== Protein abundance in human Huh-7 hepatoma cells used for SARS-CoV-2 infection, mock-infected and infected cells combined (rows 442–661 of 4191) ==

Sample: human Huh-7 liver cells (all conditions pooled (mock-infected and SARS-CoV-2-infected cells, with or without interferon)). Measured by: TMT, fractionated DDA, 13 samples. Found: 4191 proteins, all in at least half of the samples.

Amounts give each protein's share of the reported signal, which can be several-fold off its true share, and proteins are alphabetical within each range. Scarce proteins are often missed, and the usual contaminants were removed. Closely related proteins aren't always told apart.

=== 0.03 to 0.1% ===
symbol,name,organism
A0A1W2PNV4,Actin-related protein 2/3 complex subunit 1A,Homo sapiens
ABCE1,ATP-binding cassette sub-family E member 1,Homo sapiens
ABCF1,ATP-binding cassette sub-family F member 1,Homo sapiens
ACADM,"Medium-chain specific acyl-CoA dehydrogenase, mitochondrial",Homo sapiens
ACIN1,Apoptotic chromatin condensation inducer in the nucleus,Homo sapiens
ACO2,"Aconitate hydratase, mitochondrial",Homo sapiens
ADH5,Alcohol dehydrogenase class-3,Homo sapiens
ADRM1,Proteasomal ubiquitin receptor ADRM1,Homo sapiens
AGR2,Anterior gradient protein 2 homolog,Homo sapiens
AK2,"Adenylate kinase 2, mitochondrial",Homo sapiens
AK3,"GTP:AMP phosphotransferase AK3, mitochondrial",Homo sapiens
AKR1B1,Aldo-keto reductase family 1 member B1,Homo sapiens
ALDH1A1,Aldehyde dehydrogenase 1A1,Homo sapiens
ALDH2,"Aldehyde dehydrogenase, mitochondrial",Homo sapiens
ALYREF,THO complex subunit 4,Homo sapiens
ANP32A,Acidic leucine-rich nuclear phosphoprotein 32 family member A,Homo sapiens
ANXA5,Annexin A5,Homo sapiens
API5,Apoptosis inhibitor 5,Homo sapiens
ARHGDIA,Rho GDP-dissociation inhibitor 1,Homo sapiens
ASNS,Asparagine synthetase [glutamine-hydrolyzing],Homo sapiens
ATP5F1C,"ATP synthase F(1) complex subunit gamma, mitochondrial",Homo sapiens
ATP5PD,"ATP synthase peripheral stalk subunit d, mitochondrial",Homo sapiens
BAG2,BAG family molecular chaperone regulator 2,Homo sapiens
BCAP31,B-cell receptor-associated protein 31,Homo sapiens
BIN1,Myc box-dependent-interacting protein 1,Homo sapiens
CA4,Carbonic anhydrase 4,Homo sapiens
CAPRIN1,Caprin-1,Homo sapiens
CAPZA1,F-actin-capping protein subunit alpha-1,Homo sapiens
CBS,Cystathionine beta-synthase,Homo sapiens
CD2AP,CD2-associated protein,Homo sapiens
CDK1,Cyclin-dependent kinase 1,Homo sapiens
CES1,Liver carboxylesterase 1,Homo sapiens
CHCHD3,MICOS complex subunit MIC19,Homo sapiens
CHD4,Chromodomain-helicase-DNA-binding protein 4,Homo sapiens
CLIC1,Chloride intracellular channel protein 1,Homo sapiens
CLIC4,Chloride intracellular channel protein 4,Homo sapiens
CNN3,Calponin-3,Homo sapiens
COPB2,Coatomer subunit beta',Homo sapiens
CORO1C,Coronin-1C,Homo sapiens
COX5B,"Cytochrome c oxidase subunit 5B, mitochondrial",Homo sapiens
CTNNB1,Catenin beta-1,Homo sapiens
CTNND1,Catenin delta-1,Homo sapiens
CTPS1,CTP synthase 1,Homo sapiens
DARS1,"Aspartate--tRNA ligase, cytoplasmic",Homo sapiens
DCTN1,Dynactin subunit 1,Homo sapiens
DCTN2,Dynactin subunit 2,Homo sapiens
DDT/DDTL,D-dopachrome decarboxylase,Homo sapiens
DDX27,Probable ATP-dependent RNA helicase DDX27,Homo sapiens
DDX46,Probable ATP-dependent RNA helicase DDX46,Homo sapiens
DIAPH1,Protein diaphanous homolog 1,Homo sapiens
DLAT,"Dihydrolipoyllysine-residue acetyltransferase component of pyruvate dehydrogenase complex, mitochondrial",Homo sapiens
DLD,"Dihydrolipoyl dehydrogenase, mitochondrial",Homo sapiens
DLST,"Dihydrolipoyllysine-residue succinyltransferase component of 2-oxoglutarate dehydrogenase complex, mitochondrial",Homo sapiens
DNAJC3,DnaJ homolog subfamily C member 3,Homo sapiens
DNAJC7,DnaJ homolog subfamily C member 7,Homo sapiens
DNM1L,Dynamin-1-like protein,Homo sapiens
EBNA1BP2,Probable rRNA-processing protein EBP2,Homo sapiens
ECHS1,"Enoyl-CoA hydratase, mitochondrial",Homo sapiens
EFHD2,EF-hand domain-containing protein D2,Homo sapiens
EFTUD2,116 kDa U5 small nuclear ribonucleoprotein component,Homo sapiens
EIF3B,Eukaryotic translation initiation factor 3 subunit B,Homo sapiens
EIF3G,Eukaryotic translation initiation factor 3 subunit G,Homo sapiens
EIF4B,Eukaryotic translation initiation factor 4B,Homo sapiens
EIF4G2,Eukaryotic translation initiation factor 4 gamma 2,Homo sapiens
ELAVL1,ELAV-like protein 1,Homo sapiens
ENAH,Protein enabled homolog,Homo sapiens
EPS8L2,Epidermal growth factor receptor kinase substrate 8-like protein 2,Homo sapiens
ERH,Enhancer of rudimentary homolog,Homo sapiens
ERP44,Endoplasmic reticulum resident protein 44,Homo sapiens
ETFB,Electron transfer flavoprotein subunit beta,Homo sapiens
EWSR1,RNA-binding protein EWS,Homo sapiens
F11R,Junctional adhesion molecule A,Homo sapiens
FDXR,"NADPH:adrenodoxin oxidoreductase, mitochondrial",Homo sapiens
FEN1,Flap endonuclease 1,Homo sapiens
FHL2,Four and a half LIM domains protein 2,Homo sapiens
FKBP10,Peptidyl-prolyl cis-trans isomerase FKBP10,Homo sapiens
FKBP1A,Peptidyl-prolyl cis-trans isomerase FKBP1A,Homo sapiens
FUBP3,Far upstream element-binding protein 3,Homo sapiens
GCN1,Stalled ribosome sensor GCN1,Homo sapiens
GLRX3,Glutaredoxin-3,Homo sapiens
GNB1,Guanine nucleotide-binding protein G(I)/G(S)/G(T) subunit beta-1,Homo sapiens
GNL3,Guanine nucleotide-binding protein-like 3,Homo sapiens
GOLGA3,Golgin subfamily A member 3,Homo sapiens
GPD2,"Glycerol-3-phosphate dehydrogenase, mitochondrial",Homo sapiens
GSR,"Glutathione reductase, mitochondrial",Homo sapiens
GTF2I,General transcription factor II-I,Homo sapiens
H1-5,Histone H1.5,Homo sapiens
H3C15,Histone H3.2,Homo sapiens
HADHB,"Trifunctional enzyme subunit beta, mitochondrial",Homo sapiens
HEBP1,Heme-binding protein 1,Homo sapiens
HMGB2,High mobility group protein B2,Homo sapiens
HMGB3,High mobility group protein B3,Homo sapiens
HNRNPF,Heterogeneous nuclear ribonucleoprotein F,Homo sapiens
HNRNPUL1,Heterogeneous nuclear ribonucleoprotein U-like protein 1,Homo sapiens
HSD17B10,3-hydroxyacyl-CoA dehydrogenase type-2,Homo sapiens
HSDL2,Hydroxysteroid dehydrogenase-like protein 2,Homo sapiens
IARS1,"Isoleucine--tRNA ligase, cytoplasmic",Homo sapiens
IFIT1,Antiviral innate immune response effector IFIT1,Homo sapiens
ILF2,Interleukin enhancer-binding factor 2,Homo sapiens
IQGAP2,Ras GTPase-activating-like protein IQGAP2,Homo sapiens
ISG15,Ubiquitin-like protein ISG15,Homo sapiens
ITGB1,Integrin beta-1,Homo sapiens
KHDRBS1,"KH domain-containing, RNA-binding, signal transduction-associated protein 1",Homo sapiens
KLC1,Kinesin light chain 1,Homo sapiens
KPNA3,Importin subunit alpha-4,Homo sapiens
KPNB1,Importin subunit beta-1,Homo sapiens
LGALS3,Galectin-3,Homo sapiens
LIMS1,LIM and senescent cell antigen-like-containing domain protein 1,Homo sapiens
LIN28A,Protein lin-28 homolog A,Homo sapiens
LMNB2,Lamin-B2,Homo sapiens
MAPRE1,Microtubule-associated protein RP/EB family member 1,Homo sapiens
MAT2A,S-adenosylmethionine synthase isoform type-2,Homo sapiens
MCM6,DNA replication licensing factor MCM6,Homo sapiens
MESD,LRP chaperone MESD,Homo sapiens
MYDGF,Myeloid-derived growth factor,Homo sapiens
MYH14,Myosin-14,Homo sapiens
MYL12A/MYL12B,Myosin regulatory light chain 12A,Homo sapiens
MYL6,Myosin light chain 6,Homo sapiens
MYO1B,Unconventional myosin-Ib,Homo sapiens
NANS,N-acetylneuraminate-9-phosphate synthase,Homo sapiens
NHERF1,Na(+)/H(+) exchange regulatory cofactor NHE-RF1,Homo sapiens
NIT2,Omega-amidase NIT2,Homo sapiens
NOLC1,Nucleolar and coiled-body phosphoprotein 1,Homo sapiens
NOP58,Nucleolar protein 58,Homo sapiens
NPEPPS,Puromycin-sensitive aminopeptidase,Homo sapiens
NUDT5,ADP-sugar pyrophosphatase,Homo sapiens
OAT,"Ornithine aminotransferase, mitochondrial",Homo sapiens
PAK2,Serine/threonine-protein kinase PAK 2,Homo sapiens
PAPSS1,Bifunctional 3'-phosphoadenosine 5'-phosphosulfate synthase 1,Homo sapiens
PBDC1,Protein PBDC1,Homo sapiens
PDIA5,Protein disulfide-isomerase A5,Homo sapiens
PGLS,6-phosphogluconolactonase,Homo sapiens
PHB2,Prohibitin-2,Homo sapiens
PLIN2,Perilipin-2,Homo sapiens
PPL,Periplakin,Homo sapiens
PPM1G,Protein phosphatase 1G,Homo sapiens
PPP1R12A,Protein phosphatase 1 regulatory subunit 12A,Homo sapiens
PRDX3,"Thioredoxin-dependent peroxide reductase, mitochondrial",Homo sapiens
PRDX6,Peroxiredoxin-6,Homo sapiens
PRPF19,Pre-mRNA-processing factor 19,Homo sapiens
PRPF6,Pre-mRNA-processing factor 6,Homo sapiens
PRPF8,Pre-mRNA-processing-splicing factor 8,Homo sapiens
PRRC2C,Protein PRRC2C,Homo sapiens
PSMA3,Proteasome subunit alpha type-3,Homo sapiens
PSMC4,26S proteasome regulatory subunit 6B,Homo sapiens
PSMC6,26S proteasome regulatory subunit 10B,Homo sapiens
PSMD3,26S proteasome non-ATPase regulatory subunit 3,Homo sapiens
PSMD4,26S proteasome non-ATPase regulatory subunit 4,Homo sapiens
PSME3,Proteasome activator complex subunit 3,Homo sapiens
PSPC1,Paraspeckle component 1,Homo sapiens
PTBP1,Polypyrimidine tract-binding protein 1,Homo sapiens
PUF60,Poly(U)-binding-splicing factor PUF60,Homo sapiens
PYGB,"Glycogen phosphorylase, brain form",Homo sapiens
RAB1A,Ras-related protein Rab-1A,Homo sapiens
RBM28,RNA-binding protein 28,Homo sapiens
RCC1,Regulator of chromosome condensation,Homo sapiens
rep,Replicase polyprotein 1ab,Severe acute respiratory syndrome coronavirus 2
RNH1,Ribonuclease inhibitor,Homo sapiens
RPL11,Large ribosomal subunit protein uL5,Homo sapiens
RPL15,Large ribosomal subunit protein eL15,Homo sapiens
RPL18A,Large ribosomal subunit protein eL20,Homo sapiens
RPL19,Large ribosomal subunit protein eL19,Homo sapiens
RPL27,Large ribosomal subunit protein eL27,Homo sapiens
RPL27A,Large ribosomal subunit protein uL15,Homo sapiens
RPL28,Large ribosomal subunit protein eL28,Homo sapiens
RPL35A,Large ribosomal subunit protein eL33,Homo sapiens
RPL36A/RPL36AL,Large ribosomal subunit protein eL42,Homo sapiens
RPS13,Small ribosomal subunit protein uS15,Homo sapiens
RPS14,Small ribosomal subunit protein uS11,Homo sapiens
RPS24,Small ribosomal subunit protein eS24,Homo sapiens
RPS27L,Ribosomal protein eS27-like,Homo sapiens
RPS5,Small ribosomal subunit protein uS7,Homo sapiens
RTRAF,"RNA transcription, translation and transport factor protein",Homo sapiens
S100A13,Protein S100-A13,Homo sapiens
SBDS,Ribosome maturation protein SBDS,Homo sapiens
SCFD1,Sec1 family domain-containing protein 1,Homo sapiens
SDF4,45 kDa calcium-binding protein,Homo sapiens
SERPINB5,Serpin B5,Homo sapiens
SF3B1,Splicing factor 3B subunit 1,Homo sapiens
SF3B2,Splicing factor 3B subunit 2,Homo sapiens
SFXN1,Sideroflexin-1,Homo sapiens
SH3GL1,Endophilin-A2,Homo sapiens
SKP1,S-phase kinase-associated protein 1,Homo sapiens
SLC25A5,ADP/ATP translocase 2,Homo sapiens
SLC25A6,ADP/ATP translocase 3,Homo sapiens
SLC2A3/SLC2A14,"Solute carrier family 2, facilitated glucose transporter member 3",Homo sapiens
SMC2,Structural maintenance of chromosomes protein 2,Homo sapiens
SNRPD2,Small nuclear ribonucleoprotein Sm D2,Homo sapiens
SQSTM1,Sequestosome-1,Homo sapiens
SRP68,Signal recognition particle subunit SRP68,Homo sapiens
SRRM2,Serine/arginine repetitive matrix protein 2,Homo sapiens
SRSF1,Serine/arginine-rich splicing factor 1,Homo sapiens
SRSF7,Serine/arginine-rich splicing factor 7,Homo sapiens
STOML2,"Stomatin-like protein 2, mitochondrial",Homo sapiens
SUB1,Activated RNA polymerase II transcriptional coactivator p15,Homo sapiens
SUCLG2,"Succinate--CoA ligase [GDP-forming] subunit beta, mitochondrial",Homo sapiens
SULT1A1/SULT1A2,Sulfotransferase 1A1,Homo sapiens
SUPT16H,FACT complex subunit SPT16,Homo sapiens
TCEA1,Transcription elongation factor A protein 1,Homo sapiens
TFRC,Transferrin receptor protein 1,Homo sapiens
TJP1,Tight junction protein 1,Homo sapiens
TMSB10,Thymosin beta-10,Homo sapiens
TOP2A,DNA topoisomerase 2-alpha,Homo sapiens
TP53I3,Quinone oxidoreductase PIG3,Homo sapiens
TPD52L2,Tumor protein D54,Homo sapiens
TRAP1,"Heat shock protein 75 kDa, mitochondrial",Homo sapiens
TRIM25,E3 ubiquitin/ISG15 ligase TRIM25,Homo sapiens
TRMT10C,tRNA methyltransferase 10 homolog C,Homo sapiens
TTC1,Tetratricopeptide repeat protein 1,Homo sapiens
TUBB3,Tubulin beta-3 chain,Homo sapiens
TWF2,Twinfilin-2,Homo sapiens
U2AF2,Splicing factor U2AF 65 kDa subunit,Homo sapiens
UACA,Uveal autoantigen with coiled-coil domains and ankyrin repeats,Homo sapiens
UBAP2L,Ubiquitin-associated protein 2-like,Homo sapiens
UQCRC2,"Cytochrome b-c1 complex subunit 2, mitochondrial",Homo sapiens
USP5,Ubiquitin carboxyl-terminal hydrolase 5,Homo sapiens
VIM,Vimentin,Homo sapiens
YBX3,Y-box-binding protein 3,Homo sapiens
YWHAB,14-3-3 protein beta/alpha,Homo sapiens
YWHAH,14-3-3 protein eta,Homo sapiens